Cdc25b M-phase inducer phosphatase 2 in Mus musculus

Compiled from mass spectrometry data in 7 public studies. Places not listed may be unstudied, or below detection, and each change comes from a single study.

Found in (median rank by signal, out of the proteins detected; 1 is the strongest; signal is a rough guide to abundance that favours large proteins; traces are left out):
  full-grown oocytes — no. 1200 of 2200 (1 study)
  cytotoxic T cells — no. 3700 of 6600 (1 study)

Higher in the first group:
  oocytes isolated from mouse ovaries; postnatal day 15 vs day 10: quantified only in P15 (n=6)

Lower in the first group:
  allograft tumors of mouse melanoma cells grown in C57BL/6 mice; Ndufs4 knockout vs non-targeting control: 1.3x (n=4)
  oocyte-like cells (mini-oocytes) induced in culture from mouse embryonic stem cells vs fully grown oocytes collected from ovaries of mice; 4F mini-oocytes (day 21) vs in vivo fully grown oocytes: quantified only in In vivo oocytes (n=3)
  oocyte-like cells (mini-oocytes) induced in culture from mouse embryonic stem cells vs fully grown oocytes collected from ovaries of mice; 8F mini-oocytes (day 21) vs in vivo fully grown oocytes: quantified only in In vivo oocytes (n=3)

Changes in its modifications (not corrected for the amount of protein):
  S15 phosphorylation (P30306): mouse Ba/F3 pro-B cells expressing JAK2 V617F; Ybx1 shRNA knockdown vs non-targeting shRNA: quantified only in Ybx1 knockdown (n=4)
  S351 phosphorylation (P30306): mouse Ba/F3 pro-B cells expressing JAK2 V617F; MEK inhibitor vs DMSO: quantified only in MEK inhibitor (n=4)
  S351 phosphorylation (P30306): mouse Ba/F3 cells expressing FLT3-ITD with the insertion in the juxtamembrane domain; quizartinib (24 h) vs untreated: 2.7x lower (n=4)
  S372 phosphorylation (P30306): mouse Ba/F3 pro-B cells expressing JAK2 V617F; Ybx1 shRNA knockdown vs non-targeting shRNA: 2.5x higher (n=4)